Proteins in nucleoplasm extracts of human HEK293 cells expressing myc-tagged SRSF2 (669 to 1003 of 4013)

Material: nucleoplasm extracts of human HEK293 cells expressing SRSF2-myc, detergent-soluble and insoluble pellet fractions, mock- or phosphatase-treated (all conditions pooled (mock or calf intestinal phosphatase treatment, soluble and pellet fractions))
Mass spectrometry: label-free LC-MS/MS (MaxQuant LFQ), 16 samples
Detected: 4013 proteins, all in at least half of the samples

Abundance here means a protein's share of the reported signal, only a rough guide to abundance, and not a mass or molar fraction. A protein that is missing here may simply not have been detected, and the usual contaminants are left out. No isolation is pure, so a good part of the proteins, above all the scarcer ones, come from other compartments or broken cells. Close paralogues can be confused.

669. Microfibrillar-associated protein 1 (MFAP1)  290 ppm
670. Hsp90 co-chaperone Cdc37 (CDC37)  290 ppm
671. Prohibitin 1 (PHB1)  290 ppm
672. Protein LYRIC (MTDH)  290 ppm
673. Proteasome subunit alpha type-5 (PSMA5)  290 ppm
674. Symplekin (SYMPK)  280 ppm
675. Splicing factor 45 (RBM17)  280 ppm
676. Small ribosomal subunit protein mS23 (MRPS23)  280 ppm
677. Mitochondrial intermembrane space import and assembly protein 40 (CHCHD4)  280 ppm
678. Large ribosomal subunit protein eL32 (RPL32)  280 ppm, seen in 15 of 16
679. ATP-binding cassette sub-family E member 1 (ABCE1)  280 ppm, seen in 14 of 16
680. Bifunctional glutamate/proline--tRNA ligase (EPRS1)  280 ppm
681. DNA topoisomerase 2-alpha (TOP2A)  280 ppm
682. Coronin-1B (CORO1B)  280 ppm
683. Peptidyl-prolyl cis-trans isomerase FKBP2 (FKBP2)  280 ppm
684. Septin-11 (SEPTIN11)  280 ppm
685. Large ribosomal subunit protein uL5 (RPL11)  280 ppm
686. Protein arginine N-methyltransferase 1 (PRMT1)  280 ppm
687. DNA mismatch repair protein Msh6 (MSH6)  280 ppm
688. Isocitrate dehydrogenase [NAD] subunit beta, mitochondrial (IDH3B)  280 ppm, seen in 15 of 16
689. General transcription factor 3C polypeptide 4 (GTF3C4)  280 ppm
690. Large ribosomal subunit protein eL43 (RPL37A)  280 ppm, seen in 13 of 16
691. Nucleosome assembly protein 1-like 4 (NAP1L4)  280 ppm
692. THO complex subunit 7 (THOC7)  280 ppm
693. Protein PRRC2A (PRRC2A)  280 ppm
694. Pre-mRNA-processing factor 6 (PRPF6)  270 ppm
695. Reticulocalbin-1 (RCN1)  270 ppm
696. Splicing regulatory glutamine/lysine-rich protein 1 (SREK1)  270 ppm
697. Glycine cleavage system H protein, mitochondrial (GCSH)  270 ppm, seen in 12 of 16
698. Amino acid transporter heavy chain SLC3A2 (SLC3A2)  270 ppm
699. Thioredoxin, mitochondrial (TXN2)  270 ppm
700. Mitochondrial import inner membrane translocase subunit TIM44 (TIMM44)  270 ppm
701. Prohibitin-2 (PHB2)  270 ppm
702. Cold shock domain-containing protein E1 (CSDE1)  270 ppm
703. 5'-3' exoribonuclease 2 (XRN2)  270 ppm
704. Midasin (MDN1)  270 ppm
705. Cell division cycle protein 27 homolog (CDC27)  270 ppm
706. Exportin-2 (CSE1L)  270 ppm
707. Alpha-galactosidase A (GLA)  270 ppm
708. C-terminal-binding protein 1 (CTBP1)  270 ppm
709. H/ACA ribonucleoprotein complex subunit DKC1 (DKC1)  270 ppm
710. Small ribosomal subunit protein mS22 (MRPS22)  270 ppm
711. Guanine nucleotide-binding protein G(i) subunit alpha-2 (GNAI2)  270 ppm
712. Cell growth-regulating nucleolar protein (LYAR)  270 ppm
713. Mitochondrial disaggregase (CLPB)  270 ppm
714. Exosome complex component 10 (EXOSC10)  270 ppm, seen in 15 of 16
715. Ribosomal L1 domain-containing protein 1 (RSL1D1)  260 ppm
716. E3 SUMO-protein ligase RanBP2 (RANBP2)  260 ppm
717. U4/U6 small nuclear ribonucleoprotein Prp3 (PRPF3)  260 ppm
718. Telomerase RNA component interacting RNase (TRIR)  260 ppm
719. Nuclear inhibitor of protein phosphatase 1 (PPP1R8)  260 ppm
720. Endothelial differentiation-related factor 1 (EDF1)  260 ppm
721. ADP-ribosylation factor 1 (ARF1/ARF3)  260 ppm
722. Haloacid dehalogenase-like hydrolase domain-containing 5 (HDHD5)  260 ppm, seen in 14 of 16
723. ATP synthase F(1) complex subunit gamma, mitochondrial (ATP5F1C)  260 ppm, seen in 13 of 16
724. PRA1 family protein 3 (ARL6IP5)  260 ppm
725. Structural maintenance of chromosomes protein 1A (SMC1A)  260 ppm
726. High mobility group protein B3 (HMGB3)  260 ppm
727. Nuclear autoantigenic sperm protein (NASP)  260 ppm, seen in 15 of 16
728. mRNA export factor RAE1 (RAE1)  260 ppm
729. Signal recognition particle receptor subunit beta (SRPRB)  260 ppm
730. Exosome complex component RRP46 (EXOSC5)  260 ppm
731. 17S U2 SnRNP complex component HTATSF1 (HTATSF1)  260 ppm
732. Peptidyl-prolyl cis-trans isomerase FKBP1A (FKBP1A)  260 ppm, seen in 10 of 16
733. Death-inducer obliterator 1 (DIDO1)  260 ppm
734. Polyadenylate-binding protein 4 (PABPC4)  250 ppm
735. Syntaxin-12 (STX12)  250 ppm
736. Sterol-4-alpha-carboxylate 3-dehydrogenase, decarboxylating (NSDHL)  250 ppm
737. RNA-binding protein 26 (RBM26)  250 ppm
738. Anaphase-promoting complex subunit 7 (ANAPC7)  250 ppm
739. Thiosulfate sulfurtransferase (TST)  250 ppm, seen in 14 of 16
740. RNA polymerase-associated protein CTR9 homolog (CTR9)  250 ppm
741. Transducin beta-like protein 3 (TBL3)  250 ppm
742. ER membrane protein complex subunit 5 (MMGT1)  250 ppm, seen in 14 of 16
743. Alpha-actinin-1 (ACTN1)  250 ppm
744. Chromobox protein homolog 3 (CBX3)  250 ppm
745. Probable serine carboxypeptidase CPVL (CPVL)  250 ppm
746. Malate dehydrogenase, cytoplasmic (MDH1)  250 ppm, seen in 13 of 16
747. Bifunctional purine biosynthesis protein ATIC (ATIC)  250 ppm
748. U4/U6 small nuclear ribonucleoprotein Prp31 (PRPF31)  250 ppm
749. Insulin receptor substrate 4 (IRS4)  250 ppm
750. Triosephosphate isomerase (TPI1)  250 ppm
751. Isocitrate dehydrogenase [NAD] subunit gamma, mitochondrial (IDH3G)  250 ppm, seen in 14 of 16
752. Protein CDV3 homolog (CDV3)  250 ppm
753. Cathepsin D (CTSD)  250 ppm
754. Protein arginine N-methyltransferase 5 (PRMT5)  250 ppm
755. U4/U6.U5 small nuclear ribonucleoprotein 27 kDa protein (SNRNP27)  250 ppm
756. PHD finger protein 6 (PHF6)  250 ppm, seen in 14 of 16
757. Cyclic AMP-responsive element-binding protein 1 (CREB1/CREM/ATF1)  250 ppm
758. Actin-related protein 2/3 complex subunit 1A (ARPC1A)  250 ppm
759. Isoleucine--tRNA ligase, cytoplasmic (IARS1)  250 ppm
760. Large ribosomal subunit protein mL46 (MRPL46)  250 ppm
761. Large ribosomal subunit protein mL53 (MRPL53)  240 ppm
762. Elongin-C (ELOC)  240 ppm
763. Protein lin-7 homolog C (LIN7C)  240 ppm
764. CAAX prenyl protease 1 homolog (ZMPSTE24)  240 ppm
765. Costars family protein ABRACL (ABRACL)  240 ppm, seen in 13 of 16
766. Probable ATP-dependent RNA helicase DDX46 (Probable)  240 ppm
767. Cytosol aminopeptidase (LAP3)  240 ppm
768. 2-oxoglutarate dehydrogenase complex component E1 (OGDH)  240 ppm
769. Protein SEC13 homolog (SEC13)  240 ppm
770. DNA repair protein XRCC1 (XRCC1)  240 ppm
771. Acidic leucine-rich nuclear phosphoprotein 32 family member E (ANP32E)  240 ppm
772. FAS-associated factor 2 (FAF2)  240 ppm
773. Cytoskeleton-associated protein 4 (CKAP4)  240 ppm
774. Inosine-5'-monophosphate dehydrogenase 2 (IMPDH2)  240 ppm
775. Telomeric repeat-binding factor 2-interacting protein 1 (TERF2IP)  240 ppm
776. U4/U6.U5 tri-snRNP-associated protein 1 (SART1)  240 ppm
777. Reticulon-4 (RTN4)  240 ppm
778. Ras-related protein Rap-1A (RAP1A)  240 ppm
779. Calcyclin-binding protein (CACYBP)  240 ppm
780. Large ribosomal subunit protein eL42 (RPL36A)  240 ppm
781. Basigin (BSG)  240 ppm
782. Large ribosomal subunit protein uL13 (RPL13A/RPL13AP3)  240 ppm, seen in 13 of 16
783. WD repeat-containing protein 82 (WDR82)  240 ppm
784. ATP synthase peripheral stalk subunit d, mitochondrial (ATP5PD)  240 ppm, seen in 14 of 16
785. Trifunctional purine biosynthetic protein adenosine-3 (GART)  240 ppm
786. Protein Red (IK)  240 ppm
787. Adipocyte plasma membrane-associated protein (APMAP)  240 ppm
788. Lysosome-associated membrane glycoprotein 1 (LAMP1)  230 ppm
789. Zinc finger CCCH domain-containing protein 14 (ZC3H14)  230 ppm
790. Replication factor C subunit 4 (RFC4)  230 ppm
791. MORF4 family-associated protein 1 (MRFAP1)  230 ppm
792. Transportin-1 (TNPO1)  230 ppm
793. RNA-binding protein 10 (RBM10)  230 ppm
794. RNA-binding protein EWS (RNA-binding)  230 ppm
795. Cleavage and polyadenylation specificity factor subunit 2 (CPSF2)  230 ppm
796. AP-2 complex subunit alpha-2 (AP2A2)  230 ppm
797. Protein transport protein Sec61 subunit alpha isoform 1 (SEC61A1)  230 ppm, seen in 15 of 16
798. RalBP1-associated Eps domain-containing protein 1 (REPS1)  230 ppm
799. ATP-citrate synthase (ACLY)  230 ppm
800. Superoxide dismutase [Cu-Zn] (SOD1)  230 ppm, seen in 15 of 16
801. Ras-related protein Rab-2A (RAB2A/RAB2B)  230 ppm
802. Epoxide hydrolase 1 (EPHX1)  230 ppm
803. SUMO-conjugating enzyme UBC9 (UBE2I)  230 ppm
804. Oxygen-dependent coproporphyrinogen-III oxidase, mitochondrial (CPOX)  230 ppm
805. Alpha-taxilin (TXLNA)  230 ppm
806. Nuclear pore complex protein Nup155 (NUP155)  230 ppm
807. F-actin-capping protein subunit beta (CAPZB)  230 ppm
808. ATP-dependent Clp protease proteolytic subunit, mitochondrial (CLPP)  230 ppm
809. Small ribosomal subunit protein mS31 (MRPS31)  230 ppm, seen in 15 of 16
810. ADP/ATP translocase 2 (SLC25A5)  230 ppm
811. Small ribosomal subunit protein uS2m (MRPS2)  230 ppm
812. Mitochondrial genome maintenance exonuclease 1 (MGME1)  230 ppm
813. Lamin-B2 (LMNB2)  230 ppm
814. Hydroxysteroid dehydrogenase-like protein 2 (HSDL2)  230 ppm
815. Ubiquitin-like protein NEDD8 (NEDD8)  230 ppm
816. Methionine aminopeptidase 1 (METAP1)  230 ppm, seen in 15 of 16
817. RNA helicase aquarius (AQR)  230 ppm
818. Protein NipSnap homolog 2 (NIPSNAP2)  230 ppm
819. Aspartate--tRNA ligase, cytoplasmic (DARS1)  230 ppm
820. Elongin-B (ELOB)  230 ppm, seen in 13 of 16
821. Neutral amino acid transporter B(0) (SLC1A5)  230 ppm
822. ATP-dependent RNA helicase DHX8 (DHX8)  230 ppm
823. Aldehyde dehydrogenase X, mitochondrial (ALDH1B1)  230 ppm
824. Nuclear cap-binding protein subunit 2 (NCBP2)  220 ppm
825. Cytochrome c oxidase assembly factor 7 (COA7)  220 ppm
826. Cytochrome b5 type B (CYB5B)  220 ppm, seen in 10 of 16
827. Elongation factor 1-alpha 2 (EEF1A2)  220 ppm
828. Dynein light chain roadblock-type 1 (DYNLRB1)  220 ppm
829. Zinc finger CCCH domain-containing protein 7A (ZC3H7A)  220 ppm, seen in 12 of 16
830. Survival of motor neuron-related-splicing factor 30 (SMNDC1)  220 ppm
831. Transmembrane protein 33 (TMEM33)  220 ppm, seen in 15 of 16
832. ER membrane protein complex subunit 8 (EMC8)  220 ppm
833. Dolichyl-diphosphooligosaccharide--protein glycosyltransferase subunit STT3A (STT3A)  220 ppm, seen in 14 of 16
834. Casein kinase II subunit beta (CSNK2B)  220 ppm
835. ATP-binding cassette sub-family F member 2 (ABCF2)  220 ppm, seen in 15 of 16
836. Protein polybromo-1 (PBRM1)  220 ppm
837. Myosin-10 (MYH10)  220 ppm
838. Ubiquitin carboxyl-terminal hydrolase 10 (USP10)  220 ppm
839. Transketolase (TKT)  220 ppm
840. Transforming protein RhoA (RHOA)  220 ppm
841. Cytoskeleton-associated protein 5 (CKAP5)  220 ppm
842. Serine/arginine-rich splicing factor 10 (SRSF10)  220 ppm, seen in 13 of 16
843. Alkyldihydroxyacetonephosphate synthase, peroxisomal (AGPS)  220 ppm
844. Coactosin-like protein (COTL1)  220 ppm, seen in 11 of 16
845. Tropomyosin alpha-4 chain (TPM4)  220 ppm
846. WD repeat-containing protein 1 (WDR1)  220 ppm
847. Microtubule-associated protein (Microtubule-associated)  220 ppm
848. Cyclin-dependent kinases regulatory subunit 1 (CKS1B)  220 ppm
849. Poly(A) RNA polymerase, mitochondrial (MTPAP)  220 ppm
850. Exosome complex component RRP4 (EXOSC2)  220 ppm
851. Small ribosomal subunit protein mS35 (MRPS35)  220 ppm
852. Eukaryotic translation initiation factor 4 gamma 2 (EIF4G2)  220 ppm
853. Cytochrome c oxidase subunit 4 isoform 1, mitochondrial (COX4I1)  220 ppm
854. Transferrin receptor protein 1 (TFRC)  220 ppm
855. Mitochondrial-processing peptidase subunit alpha (PMPCA)  220 ppm
856. DNA-3-methyladenine glycosylase (MPG)  220 ppm
857. Dachshund homolog 1 (DACH1)  210 ppm
858. Large ribosomal subunit protein uL1m (MRPL1)  210 ppm
859. Src substrate cortactin (CTTN)  210 ppm
860. Mortality factor 4-like protein 1 (MORF4L1)  210 ppm
861. Programmed cell death protein 5 (PDCD5)  210 ppm, seen in 14 of 16
862. Cullin-associated NEDD8-dissociated protein 1 (CAND1)  210 ppm
863. Maspardin (SPG21)  210 ppm, seen in 13 of 16
864. Mitochondrial import inner membrane translocase subunit Tim8 A (TIMM8A)  210 ppm, seen in 15 of 16
865. Peptidyl-prolyl cis-trans isomerase H (PPIH)  210 ppm
866. Set1/Ash2 histone methyltransferase complex subunit ASH2 (ASH2L)  210 ppm
867. RNA polymerase-associated protein LEO1 (LEO1)  210 ppm
868. General transcription factor 3C polypeptide 1 (GTF3C1)  210 ppm
869. Glutaredoxin-related protein 5, mitochondrial (GLRX5)  210 ppm, seen in 14 of 16
870. La-related protein 1 (LARP1)  210 ppm
871. Succinate dehydrogenase [ubiquinone] flavoprotein subunit, mitochondrial (SDHA)  210 ppm
872. Isocitrate dehydrogenase [NADP], mitochondrial (IDH2)  210 ppm
873. SWI/SNF complex subunit SMARCC2 (SMARCC2)  210 ppm
874. Mitochondrial-processing peptidase subunit beta (PMPCB)  210 ppm
875. Methionine--tRNA ligase, cytoplasmic (MARS1)  210 ppm
876. KAT8 regulatory NSL complex subunit 1 (KANSL1)  210 ppm
877. NAD-dependent malic enzyme, mitochondrial (ME2)  210 ppm
878. Succinate--CoA ligase [GDP-forming] subunit beta, mitochondrial (SUCLG2)  210 ppm
879. Bromodomain-containing protein 2 (BRD2)  210 ppm
880. Coatomer subunit alpha (COPA)  210 ppm
881. C-1-tetrahydrofolate synthase, cytoplasmic (MTHFD1)  210 ppm
882. Mitochondrial import inner membrane translocase subunit Tim9 (TIMM9)  210 ppm
883. Exosome complex component RRP41 (EXOSC4)  210 ppm
884. Obg-like ATPase 1 (OLA1)  210 ppm
885. Large ribosomal subunit protein eL31 (RPL31)  210 ppm, seen in 14 of 16
886. Parafibromin (CDC73)  210 ppm
887. Glycine--tRNA ligase (GARS1)  200 ppm
888. Thioredoxin domain-containing protein 12 (TXNDC12)  200 ppm
889. Arginine--tRNA ligase, cytoplasmic (RARS1)  200 ppm
890. Cyclin-dependent kinase 12 (CDK12)  200 ppm
891. PAT complex subunit CCDC47 (CCDC47)  200 ppm
892. Transmembrane 9 superfamily member 3 (TM9SF3)  200 ppm, seen in 14 of 16
893. Thioredoxin-like protein 4A (TXNL4A)  200 ppm
894. LRP chaperone MESD (MESD)  200 ppm
895. Mesencephalic astrocyte-derived neurotrophic factor (MANF)  200 ppm, seen in 15 of 16
896. PRKC apoptosis WT1 regulator protein (PAWR)  200 ppm
897. RNA-binding protein 42 (RBM42)  200 ppm
898. Zinc finger protein ubi-d4 (DPF2)  200 ppm
899. ATP-dependent RNA helicase DHX30 (DHX30)  200 ppm
900. Ras GTPase-activating-like protein IQGAP1 (IQGAP1)  200 ppm
901. Polymerase delta-interacting protein 3 (POLDIP3)  200 ppm
902. Ribosomal RNA small subunit methyltransferase NEP1 (EMG1)  200 ppm
903. Succinate-semialdehyde dehydrogenase, mitochondrial (ALDH5A1)  200 ppm
904. Adenosine 5'-monophosphoramidase HINT1 (HINT1)  200 ppm
905. Retinoblastoma-binding protein 5 (RBBP5)  200 ppm
906. Glyoxylate reductase/hydroxypyruvate reductase (GRHPR)  200 ppm
907. Dehydrogenase/reductase SDR family member 7 (DHRS7)  200 ppm, seen in 15 of 16
908. Small ribosomal subunit protein mS27 (MRPS27)  200 ppm
909. Importin-7 (IPO7)  200 ppm
910. Stearoyl-CoA desaturase (SCD)  200 ppm, seen in 13 of 16
911. Ribosome-recycling factor, mitochondrial (MRRF)  200 ppm
912. ATP-dependent RNA helicase DHX15 (DHX15)  200 ppm
913. Clathrin light chain B (CLTB)  200 ppm
914. Mitogen-activated protein kinase 1 (MAPK1)  200 ppm
915. Transcription and mRNA export factor ENY2 (ENY2)  200 ppm
916. Cofilin-2 (CFL2)  200 ppm
917. SPATA31 subfamily H member 1 (Uncharacterized)  200 ppm, seen in 12 of 16
918. Ubiquitin-associated protein 2-like (UBAP2L)  200 ppm
919. Vacuolar protein sorting-associated protein 35 (VPS35)  200 ppm
920. Alpha-endosulfine (ENSA)  200 ppm, seen in 12 of 16
921. Membrane-associated progesterone receptor component 2 (PGRMC2)  200 ppm
922. N-alpha-acetyltransferase 10 (NAA10)  200 ppm
923. Transcription elongation factor SPT5 (SUPT5H)  200 ppm
924. Copine-3 (CPNE3)  200 ppm
925. Ubiquitin-conjugating enzyme E2 N (UBE2N/UBE2NL)  200 ppm, seen in 15 of 16
926. DNA-directed RNA polymerases I and III subunit RPAC1 (POLR1C)  200 ppm
927. Septin-9 (SEPTIN9)  200 ppm
928. Replication protein A 70 kDa DNA-binding subunit (RPA1)  190 ppm
929. Peroxiredoxin-4 (PRDX4)  190 ppm
930. CGG triplet repeat-binding protein 1 (CGGBP1)  190 ppm
931. Heterogeneous nuclear ribonucleoprotein U-like protein 2 (HNRNPUL2)  190 ppm
932. ATP-dependent clpX-like chaperone, mitochondrial (CLPX)  190 ppm
933. Phosphoserine aminotransferase (PSAT1)  190 ppm
934. Casein kinase II subunit alpha' (CSNK2A2)  190 ppm
935. Insulin-degrading enzyme (IDE)  190 ppm
936. Anaphase-promoting complex subunit CDC26 (CDC26)  190 ppm
937. BRCA2 and CDKN1A-interacting protein (BCCIP)  190 ppm
938. Titin (TTN)  190 ppm
939. Glutamate-rich WD repeat-containing protein 1 (GRWD1)  190 ppm
940. KIF-binding protein (KIFBP)  190 ppm
941. General transcription factor 3C polypeptide 2 (GTF3C2)  190 ppm
942. Vesicle-associated membrane protein-associated protein B/C (VAPB)  190 ppm
943. Acetyl-CoA acetyltransferase, cytosolic (ACAT2)  190 ppm, seen in 15 of 16
944. Threonine--tRNA ligase 1, cytoplasmic (TARS1)  190 ppm
945. Eukaryotic peptide chain release factor subunit 1 (ETF1)  190 ppm
946. Cysteine and histidine-rich domain-containing protein 1 (CHORDC1)  190 ppm, seen in 13 of 16
947. Septin-6 (SEPTIN6)  190 ppm
948. Transformer-2 protein homolog alpha (TRA2A)  190 ppm, seen in 14 of 16
949. Splicing factor, suppressor of white-apricot homolog (SFSWAP)  190 ppm
950. Succinate--CoA ligase [ADP/GDP-forming] subunit alpha, mitochondrial (SUCLG1)  190 ppm, seen in 15 of 16
951. Actin-related protein 2 (ACTR2)  190 ppm
952. SURP and G-patch domain-containing protein 1 (SUGP1)  190 ppm
953. Protein regulator of cytokinesis 1 (PRC1)  190 ppm
954. Polyglutamine-binding protein 1 (PQBP1)  190 ppm
955. 28S rRNA (cytosine(4447)-C(5))-methyltransferase (NOP2)  190 ppm
956. Elongin-A (ELOA)  190 ppm
957. Double-strand-break repair protein rad21 homolog (RAD21)  190 ppm
958. Cytochrome b-c1 complex subunit Rieske, mitochondrial (UQCRFS1/UQCRFS1P1)  190 ppm
959. Eukaryotic translation initiation factor 6 (EIF6)  190 ppm, seen in 15 of 16
960. Enoyl-CoA delta isomerase 2 (ECI2)  190 ppm
961. RNA polymerase II-associated factor 1 homolog (PAF1)  190 ppm
962. Protein KRI1 homolog (KRI1)  190 ppm, seen in 11 of 16
963. 3-mercaptopyruvate sulfurtransferase (MPST)  190 ppm
964. NHP2-like protein 1 (SNU13)  190 ppm
965. Guanine nucleotide-binding protein-like 3 (GNL3)  190 ppm, seen in 12 of 16
966. DNA-directed RNA polymerase I subunit RPA49 (POLR1E)  190 ppm
967. RNA cytidine acetyltransferase (NAT10)  190 ppm, seen in 15 of 16
968. RCC1-like G exchanging factor-like protein (RCC1L)  190 ppm
969. Protein FAM136A (FAM136A)  190 ppm
970. Regulation of nuclear pre-mRNA domain-containing protein 1A (RPRD1A)  190 ppm
971. Deoxyuridine 5'-triphosphate nucleotidohydrolase, mitochondrial (DUT)  180 ppm, seen in 14 of 16
972. RNA-binding protein 14 (RBM14)  180 ppm, seen in 15 of 16
973. Tripeptidyl-peptidase 2 (TPP2)  180 ppm
974. Nuclear transcription factor Y subunit alpha (NFYA)  180 ppm
975. Serine/threonine-protein phosphatase 1 regulatory subunit 10 (PPP1R10)  180 ppm
976. 26S proteasome non-ATPase regulatory subunit 13 (PSMD13)  180 ppm
977. Lanosterol 14-alpha demethylase (CYP51A1)  180 ppm
978. Transcription elongation factor A protein 1 (TCEA1)  180 ppm
979. Nucleoside diphosphate kinase, mitochondrial (NME4)  180 ppm
980. Pre-mRNA-splicing regulator WTAP (WTAP)  180 ppm
981. Structural maintenance of chromosomes flexible hinge domain-containing protein 1 (SMCHD1)  180 ppm
982. Cleavage and polyadenylation specificity factor subunit 1 (CPSF1)  180 ppm
983. SH3 domain-binding glutamic acid-rich-like protein 3 (SH3BGRL3)  180 ppm, seen in 10 of 16
984. Cysteine and glycine-rich protein 2 (CSRP2)  180 ppm
985. 5'-nucleotidase domain-containing protein 2 (NT5DC2)  180 ppm
986. Non-selective voltage-gated ion channel VDAC3 (VDAC3)  180 ppm, seen in 8 of 16
987. Glycylpeptide N-tetradecanoyltransferase 1 (NMT1)  180 ppm
988. TATA-binding protein-associated factor 2N (TAF15)  180 ppm
989. Proteasome subunit alpha type-4 (PSMA4)  180 ppm
990. Microtubule-associated protein RP/EB family member 2 (MAPRE2)  180 ppm
991. Histone acetyltransferase type B catalytic subunit (HAT1)  180 ppm
992. Lysosome membrane protein 2 (SCARB2)  180 ppm, seen in 15 of 16
993. Ribosome biogenesis regulatory protein homolog (RRS1)  180 ppm, seen in 11 of 16
994. Phosphatidylinositol-3-phosphatase SAC1 (SACM1L)  180 ppm
995. Large ribosomal subunit protein uL10m (MRPL10)  180 ppm, seen in 13 of 16
996. PEST proteolytic signal-containing nuclear protein (PCNP)  180 ppm
997. Carbonyl reductase [NADPH] 1 (CBR1)  180 ppm, seen in 12 of 16
998. E3 ubiquitin-protein ligase UHRF1 (UHRF1)  180 ppm, seen in 14 of 16
999. Cip1-interacting zinc finger protein (CIZ1)  180 ppm, seen in 15 of 16
1000. COP9 signalosome complex subunit 1 (GPS1)  180 ppm
1001. Hepatoma-derived growth factor-related protein 2 (HDGFL2)  180 ppm
1002. Tyrosine-protein phosphatase non-receptor type 13 (PTPN13)  180 ppm
1003. Mitochondrial proton/calcium exchanger protein (LETM1)  180 ppm